Proteome of CD45-positive immune cells from human clear cell renal cell carcinoma tumors (1 to 239 of 2873)

Clear cell renal cell carcinoma tissue was removed at surgery before any treatment and dissociated into single cells. The immune cells were then separated from the rest using the pan-leukocyte marker CD45. The study focused on myeloid cells within this infiltrate, such as monocytes, macrophages and granulocytes, because they may suppress anti-tumor immunity.

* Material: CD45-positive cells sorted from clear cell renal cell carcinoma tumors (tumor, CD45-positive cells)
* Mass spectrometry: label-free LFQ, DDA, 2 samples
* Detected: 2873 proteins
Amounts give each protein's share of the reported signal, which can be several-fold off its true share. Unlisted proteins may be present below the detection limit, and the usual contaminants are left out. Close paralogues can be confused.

| Gene name | Name | Amount (%) | Found in |
| --- | --- | --- | --- |
| ACTG1 | Actin, cytoplasmic 2 | 6.4 | 2/2 |
| VIM | Vimentin | 3.6 | 2/2 |
| DEFA3 | Neutrophil defensin 3 | 2.3 | 2/2 |
| H3-3A | Histone H3.3 | 1.9 | 2/2 |
| LTF | Lactotransferrin | 1.8 | 2/2 |
| H2BC14/H2BC15/H2BC9/… | Histone H2B type 1-M | 1.5 | 2/2 |
| H4C1 | Histone H4 | 1.4 | 2/2 |
| ELANE | Neutrophil elastase | 1.3 | 2/2 |
| MYH9 | Myosin-9 | 1.2 | 2/2 |
| H2AC20/H2AC18 | Histone H2A type 2-C | 1 | 2/2 |
| GAPDH | Glyceraldehyde-3-phosphate dehydrogenase | 0.88 | 2/2 |
| PKM | Pyruvate kinase PKM | 0.74 | 2/2 |
| MNDA | Myeloid cell nuclear differentiation antigen | 0.58 | 2/2 |
| LMNB1 | Lamin-B1 | 0.57 | 2/2 |
| S100A9 | Protein S100-A9 | 0.54 | 2/2 |
| CTSG | Cathepsin G | 0.53 | 2/2 |
| PDIA3 | Protein disulfide-isomerase A3 | 0.52 | 2/2 |
| LMNA | Prelamin-A/C | 0.5 | 2/2 |
| HSP90B1 | Endoplasmin | 0.5 | 2/2 |
| PFN1 | Profilin-1 | 0.49 | 2/2 |
| S100A12 | Protein S100-A12 | 0.48 | 2/2 |
| CALR | Calreticulin | 0.47 | 2/2 |
| HSPA5 | Endoplasmic reticulum chaperone BiP | 0.47 | 2/2 |
| H1-3 | Histone H1.3 | 0.46 | 2/2 |
| TUBA1B | Tubulin alpha-1B chain | 0.45 | 2/2 |
| P4HB | Protein disulfide-isomerase | 0.45 | 2/2 |
| SOD2 | Superoxide dismutase [Mn], mitochondrial | 0.44 | 2/2 |
| ATP5F1B | ATP synthase F(1) complex subunit beta, mitochondrial | 0.43 | 2/2 |
| CFL1 | Cofilin-1 | 0.42 | 2/2 |
| ATP5F1A | ATP synthase F(1) complex subunit alpha, mitochondrial | 0.4 | 2/2 |
| PGK1 | Phosphoglycerate kinase 1 | 0.4 | 2/2 |
| MPO | Myeloperoxidase | 0.39 | 2/2 |
| LYZ | Lysozyme C | 0.39 | 2/2 |
| TUBB4B | Tubulin beta-4B chain | 0.38 | 2/2 |
| EEF1A1/EEF1A1P5 | Elongation factor 1-alpha 1 | 0.38 | 2/2 |
| S100A8 | Protein S100-A8 | 0.38 | 2/2 |
| ITGAM | Integrin alpha-M | 0.37 | 2/2 |
| ENO1 | Alpha-enolase | 0.35 | 2/2 |
| ARHGDIB | Rho GDP-dissociation inhibitor 2 | 0.34 | 2/2 |
| PGD | 6-phosphogluconate dehydrogenase, decarboxylating | 0.33 | 2/2 |
| GSN | Gelsolin | 0.33 | 2/2 |
| ANXA2/ANXA2P2 | Annexin A2 | 0.32 | 2/2 |
| CLTC | Clathrin heavy chain 1 | 0.32 | 2/2 |
| CORO1A | Coronin-1A | 0.32 | 2/2 |
| HNRNPA2B1 | Heterogeneous nuclear ribonucleoproteins A2/B1 | 0.32 | 2/2 |
| ACTC1/ACTA1 | Actin, alpha cardiac muscle 1 | 0.31 | 2/2 |
| HSPD1 | 60 kDa heat shock protein, mitochondrial | 0.31 | 2/2 |
| FGA | Fibrinogen alpha chain | 0.3 | 2/2 |
| PLG | Plasminogen | 0.3 | 2/2 |
| BLVRB | Flavin reductase (NADPH) | 0.3 | 2/2 |
| PLEC | Plectin | 0.29 | 2/2 |
| CA2 | Carbonic anhydrase 2 | 0.28 | 2/2 |
| FLNA | Filamin-A | 0.27 | 2/2 |
| RPS27A/UBB/UBC | Ubiquitin-ribosomal protein eS31 fusion protein | 0.27 | 2/2 |
| PRDX6 | Peroxiredoxin-6 | 0.26 | 2/2 |
| ITIH2 | Inter-alpha-trypsin inhibitor heavy chain H2 | 0.25 | 2/2 |
| ANXA3 | Annexin A3 | 0.25 | 2/2 |
| MDH2 | Malate dehydrogenase, mitochondrial | 0.25 | 2/2 |
| GLUD1 | Glutamate dehydrogenase 1, mitochondrial | 0.24 | 2/2 |
| HNRNPM | Heterogeneous nuclear ribonucleoprotein M | 0.24 | 2/2 |
| GANAB | Neutral alpha-glucosidase AB | 0.24 | 2/2 |
| IGHA1 | Immunoglobulin heavy constant alpha 1 | 0.24 | 2/2 |
| APOA1 | Apolipoprotein A-I | 0.23 | 2/2 |
| HSPA1B/HSPA1A | Heat shock 70 kDa protein 1B | 0.23 | 2/2 |
| CTSD | Cathepsin D | 0.23 | 2/2 |
| RNASE3 | Eosinophil cationic protein | 0.22 | 2/2 |
| LCP1 | Plastin-2 | 0.22 | 2/2 |
| PTPRC | Receptor-type tyrosine-protein phosphatase C | 0.22 | 2/2 |
| CANX | Calnexin | 0.22 | 2/2 |
| FN1 | Fibronectin | 0.22 | 2/2 |
| CAP1 | Adenylyl cyclase-associated protein 1 | 0.21 | 2/2 |
| HNRNPU | Heterogeneous nuclear ribonucleoprotein U | 0.21 | 2/2 |
| GC | Vitamin D-binding protein | 0.21 | 2/2 |
| TPI1 | Triosephosphate isomerase | 0.2 | 2/2 |
| MSN | Moesin | 0.2 | 2/2 |
| H1-5 | Histone H1.5 | 0.2 | 2/2 |
| HSPA8 | Heat shock cognate 71 kDa protein | 0.2 | 2/2 |
| TKT | Transketolase | 0.2 | 2/2 |
| SAMHD1 | Deoxynucleoside triphosphate triphosphohydrolase SAMHD1 | 0.2 | 2/2 |
| H1-0 | Histone H1.0 | 0.19 | 2/2 |
| ACO2 | Aconitate hydratase, mitochondrial | 0.19 | 2/2 |
| HSP90AA1 | Heat shock protein HSP 90-alpha | 0.19 | 2/2 |
| HADHA | Trifunctional enzyme subunit alpha, mitochondrial | 0.19 | 2/2 |
| PPIA | Peptidyl-prolyl cis-trans isomerase A | 0.19 | 2/2 |
| TLN1 | Talin-1 | 0.19 | 2/2 |
| G6PD | Glucose-6-phosphate 1-dehydrogenase | 0.19 | 2/2 |
| ARPC1B | Actin-related protein 2/3 complex subunit 1B | 0.19 | 2/2 |
| WDR1 | WD repeat-containing protein 1 | 0.18 | 2/2 |
| HSPA9 | Stress-70 protein, mitochondrial | 0.18 | 2/2 |
| GNAI2 | Guanine nucleotide-binding protein G(i) subunit alpha-2 | 0.18 | 2/2 |
| GSTP1 | Glutathione S-transferase P | 0.17 | 2/2 |
| AHNAK | Neuroblast differentiation-associated protein AHNAK | 0.17 | 2/2 |
| HNRNPA3 | Heterogeneous nuclear ribonucleoprotein A3 | 0.17 | 2/2 |
| ITGB2 | Integrin beta-2 | 0.17 | 2/2 |
| PRDX1 | Peroxiredoxin-1 | 0.17 | 2/2 |
| MYL6 | Myosin light polypeptide 6 | 0.17 | 2/2 |
| PRTN3 | Myeloblastin | 0.17 | 2/2 |
| ACTR3 | Actin-related protein 3 | 0.16 | 2/2 |
| PDIA4 | Protein disulfide-isomerase A4 | 0.16 | 2/2 |
| C3 | Complement C3 | 0.16 | 2/2 |
| ACTN4 | Alpha-actinin-4 | 0.16 | 2/2 |
| H3C1 | Histone H3.1 | 0.16 | 2/2 |
| HBD | Hemoglobin subunit delta | 0.16 | 2/2 |
| VCP | Transitional endoplasmic reticulum ATPase | 0.16 | 2/2 |
| PADI4 | Protein-arginine deiminase type-4 | 0.16 | 2/2 |
| CLIC1 | Chloride intracellular channel protein 1 | 0.15 | 2/2 |
| ALDH2 | Aldehyde dehydrogenase, mitochondrial | 0.15 | 2/2 |
| RAC2 | Ras-related C3 botulinum toxin substrate 2 | 0.15 | 2/2 |
| LMNB2 | Lamin-B2 | 0.15 | 2/2 |
| GNB2 | Guanine nucleotide-binding protein G(I)/G(S)/G(T) subunit beta-2 | 0.15 | 2/2 |
| SFPQ | Splicing factor, proline- and glutamine-rich | 0.15 | 2/2 |
| TUFM | Elongation factor Tu, mitochondrial | 0.15 | 2/2 |
| IGHG1 | Immunoglobulin heavy constant gamma 1 | 0.15 | 2/2 |
| IGLL5/IGLC1 | Immunoglobulin lambda-like polypeptide 5 | 0.15 | 2/2 |
| C4BPA | C4b-binding protein alpha chain | 0.15 | 1/2 |
| IQGAP1 | Ras GTPase-activating-like protein IQGAP1 | 0.15 | 2/2 |
| IDH2 | Isocitrate dehydrogenase [NADP], mitochondrial | 0.14 | 2/2 |
| HLA-DRA | HLA class II histocompatibility antigen, DR alpha chain | 0.14 | 2/2 |
| PSAP | Prosaposin | 0.14 | 2/2 |
| ALDOA | Fructose-bisphosphate aldolase A | 0.14 | 2/2 |
| HNRNPA1/HNRNPA1L2 | Heterogeneous nuclear ribonucleoprotein A1 | 0.14 | 2/2 |
| SPTB | Spectrin beta chain, erythrocytic | 0.14 | 2/2 |
| ANXA1 | Annexin A1 | 0.14 | 2/2 |
| PPIB | Peptidyl-prolyl cis-trans isomerase B | 0.14 | 2/2 |
| PRKCSH | Glucosidase 2 subunit beta | 0.14 | 2/2 |
| ACTR2 | Actin-related protein 2 | 0.14 | 2/2 |
| STOM | Stomatin | 0.14 | 2/2 |
| PYGL | Glycogen phosphorylase, liver form | 0.14 | 2/2 |
| LCN2 | Neutrophil gelatinase-associated lipocalin | 0.14 | 2/2 |
| GCA | Grancalcin | 0.13 | 2/2 |
| IGKC | Immunoglobulin kappa constant | 0.13 | 2/2 |
| PRDX3 | Thioredoxin-dependent peroxide reductase, mitochondrial | 0.13 | 2/2 |
| CYBB | NADPH oxidase 2 | 0.13 | 2/2 |
| ANXA6 | Annexin A6 | 0.13 | 2/2 |
| HNRNPC/HNRNPCL4/HNRNPCL1/… | Heterogeneous nuclear ribonucleoproteins C1/C2 | 0.13 | 2/2 |
| RAN | GTP-binding nuclear protein Ran | 0.13 | 2/2 |
| C5 | Complement C5 | 0.13 | 2/2 |
| HADHB | Trifunctional enzyme subunit beta, mitochondrial | 0.13 | 2/2 |
| IGHG3 | Immunoglobulin heavy constant gamma 3 | 0.12 | 2/2 |
| YWHAZ | 14-3-3 protein zeta/delta | 0.12 | 2/2 |
| NCF1/NCF1B/NCF1C | Neutrophil cytosol factor 1 | 0.12 | 2/2 |
| NUMA1 | Nuclear mitotic apparatus protein 1 | 0.12 | 2/2 |
| ARPC2 | Actin-related protein 2/3 complex subunit 2 | 0.12 | 2/2 |
| B2M | Beta-2-microglobulin | 0.12 | 2/2 |
| SLC25A6 | ADP/ATP translocase 3 | 0.12 | 2/2 |
| CLU | Clusterin | 0.12 | 2/2 |
| PDIA6 | Protein disulfide-isomerase A6 | 0.12 | 2/2 |
| F2 | Prothrombin | 0.12 | 2/2 |
| SDHA | Succinate dehydrogenase [ubiquinone] flavoprotein subunit, mitochondrial | 0.11 | 2/2 |
| KRT8 | Keratin, type II cytoskeletal 8 | 0.11 | 1/2 |
| LDHA | L-lactate dehydrogenase A chain | 0.11 | 2/2 |
| TALDO1 | Transaldolase | 0.11 | 2/2 |
| ANXA4 | Annexin A4 | 0.11 | 2/2 |
| EEF2 | Elongation factor 2 | 0.11 | 2/2 |
| UQCRC2 | Cytochrome b-c1 complex subunit 2, mitochondrial | 0.11 | 2/2 |
| PHB2 | Prohibitin-2 | 0.11 | 2/2 |
| PHB1 | Prohibitin 1 | 0.11 | 2/2 |
| ACAA2 | 3-ketoacyl-CoA thiolase, mitochondrial | 0.11 | 2/2 |
| HMGB1/HMGB1P1 | High mobility group protein B1 | 0.11 | 2/2 |
| PGLYRP2 | N-acetylmuramoyl-L-alanine amidase | 0.11 | 2/2 |
| APOE | Apolipoprotein E | 0.11 | 2/2 |
| C9 | Complement component C9 | 0.11 | 2/2 |
| AZU1 | Azurocidin | 0.11 | 2/2 |
| LTA4H | Leukotriene A-4 hydrolase | 0.11 | 2/2 |
| TXNDC5 | Thioredoxin domain-containing protein 5 | 0.11 | 1/2 |
| PRDX2 | Peroxiredoxin-2 | 0.1 | 2/2 |
| CAT | Catalase | 0.1 | 2/2 |
| CDC42 | Cell division control protein 42 homolog | 0.1 | 2/2 |
| CDA | Cytidine deaminase | 0.1 | 2/2 |
| HNRNPK | Heterogeneous nuclear ribonucleoprotein K | 0.1 | 2/2 |
| OGDH | 2-oxoglutarate dehydrogenase complex component E1 | 0.1 | 2/2 |
| TUBB | Tubulin beta chain | 0.1 | 2/2 |
| VDAC1 | Non-selective voltage-gated ion channel VDAC1 | 0.1 | 2/2 |
| RNH1 | Ribonuclease inhibitor | 0.1 | 2/2 |
| MACROH2A1 | Core histone macro-H2A.1 | 0.099 | 2/2 |
| CFH | Complement factor H | 0.099 | 1/2 |
| A2M | Alpha-2-macroglobulin | 0.099 | 2/2 |
| FERMT3 | Fermitin family homolog 3 | 0.099 | 2/2 |
| UQCRC1 | Cytochrome b-c1 complex subunit 1, mitochondrial | 0.097 | 2/2 |
| HBG2 | Hemoglobin subunit gamma-2 | 0.097 | 1/2 |
| ACADVL | Very long-chain specific acyl-CoA dehydrogenase, mitochondrial | 0.097 | 2/2 |
| MYL12A/MYL12B | Myosin regulatory light chain 12A | 0.097 | 2/2 |
| ACAT1 | Acetyl-CoA acetyltransferase, mitochondrial | 0.097 | 2/2 |
| HLA-DRB1 | HLA class II histocompatibility antigen, DRB1 beta chain | 0.096 | 1/2 |
| ARPC4 | Actin-related protein 2/3 complex subunit 4 | 0.095 | 2/2 |
| HP1BP3 | Heterochromatin protein 1-binding protein 3 | 0.094 | 2/2 |
| KRT18 | Keratin, type I cytoskeletal 18 | 0.094 | 1/2 |
| ACTN1 | Alpha-actinin-1 | 0.093 | 2/2 |
| S100A11 | Protein S100-A11 | 0.093 | 2/2 |
| HK3 | Hexokinase-3 | 0.092 | 2/2 |
| HNRNPD | Heterogeneous nuclear ribonucleoprotein D0 | 0.092 | 2/2 |
| YWHAE | 14-3-3 protein epsilon | 0.092 | 2/2 |
| S100A6 | Protein S100-A6 | 0.091 | 2/2 |
| CAPZB | F-actin-capping protein subunit beta | 0.09 | 2/2 |
| MMP9 | Matrix metalloproteinase-9 | 0.09 | 2/2 |
| CALM3/CALM2/CALM1 | Calmodulin-3 | 0.089 | 2/2 |
| F13A1 | Coagulation factor XIII A chain | 0.089 | 2/2 |
| HP/HPR | Haptoglobin | 0.088 | 2/2 |
| NCL | Nucleolin | 0.087 | 2/2 |
| GSTO1 | Glutathione S-transferase omega-1 | 0.087 | 2/2 |
| SQOR | Sulfide:quinone oxidoreductase, mitochondrial | 0.087 | 2/2 |
| GPI | Glucose-6-phosphate isomerase | 0.086 | 2/2 |
| GMFG | Glia maturation factor gamma | 0.085 | 2/2 |
| GDI2 | Rab GDP dissociation inhibitor beta | 0.085 | 2/2 |
| HSP90AB1 | Heat shock protein HSP 90-beta | 0.083 | 2/2 |
| ECH1 | Delta(3,5)-Delta(2,4)-dienoyl-CoA isomerase, mitochondrial | 0.082 | 2/2 |
| APMAP | Adipocyte plasma membrane-associated protein | 0.082 | 2/2 |
| RAB1B | Ras-related protein Rab-1B | 0.082 | 2/2 |
| ATP5F1C | ATP synthase F(1) complex subunit gamma, mitochondrial | 0.081 | 2/2 |
| COTL1 | Coactosin-like protein | 0.081 | 2/2 |
| APOA4 | Apolipoprotein A-IV | 0.08 | 2/2 |
| ECHS1 | Enoyl-CoA hydratase, mitochondrial | 0.08 | 2/2 |
| RPN1 | Dolichyl-diphosphooligosaccharide--protein glycosyltransferase subunit 1 | 0.08 | 2/2 |
| NAMPT | Nicotinamide phosphoribosyltransferase | 0.079 | 2/2 |
| ANXA5 | Annexin A5 | 0.079 | 2/2 |
| HNRNPH1 | Heterogeneous nuclear ribonucleoprotein H | 0.079 | 2/2 |
| CAMP | Cathelicidin antimicrobial peptide | 0.079 | 2/2 |
| TPP1 | Tripeptidyl-peptidase 1 | 0.078 | 2/2 |
| TMSB10 | Thymosin beta-10 | 0.078 | 2/2 |
| SERPINA1 | Alpha-1-antitrypsin | 0.078 | 2/2 |
| XRCC5 | X-ray repair cross-complementing protein 5 | 0.077 | 2/2 |
| YWHAH | 14-3-3 protein eta | 0.077 | 2/2 |
| DHX9 | ATP-dependent RNA helicase A | 0.076 | 2/2 |
| UBA1 | Ubiquitin-like modifier-activating enzyme 1 | 0.075 | 2/2 |
| CS | Citrate synthase, mitochondrial | 0.074 | 2/2 |
| LGALS1 | Galectin-1 | 0.074 | 2/2 |
| NME1 | Nucleoside diphosphate kinase A | 0.074 | 2/2 |
| NPM1 | Nucleophosmin | 0.073 | 2/2 |
| PRDX5 | Peroxiredoxin-5, mitochondrial | 0.071 | 2/2 |
| NCF2 | Neutrophil cytosol factor 2 | 0.071 | 2/2 |
| CTSB | Cathepsin B | 0.071 | 2/2 |
| HNRNPL | Heterogeneous nuclear ribonucleoprotein L | 0.071 | 2/2 |
| PCBP1 | Poly(rC)-binding protein 1 | 0.07 | 2/2 |
| MYO1F | Unconventional myosin-If | 0.07 | 2/2 |
| BPI | Bactericidal permeability-increasing protein | 0.069 | 2/2 |
| NONO | Non-POU domain-containing octamer-binding protein | 0.069 | 2/2 |
| IFI30 | Gamma-interferon-inducible lysosomal thiol reductase | 0.069 | 2/2 |
| HNRNPUL2 | Heterogeneous nuclear ribonucleoprotein U-like protein 2 | 0.069 | 2/2 |
| MZB1 | Marginal zone B- and B1-cell-specific protein | 0.069 | 1/2 |

The list is rich in neutrophil granule proteins, including defensin 3, lactotransferrin, neutrophil elastase, cathepsin G, myeloperoxidase and cathelicidin, along with the calprotectin subunits S100A8 and S100A9. This points to a large granulocyte share in the tumor infiltrate.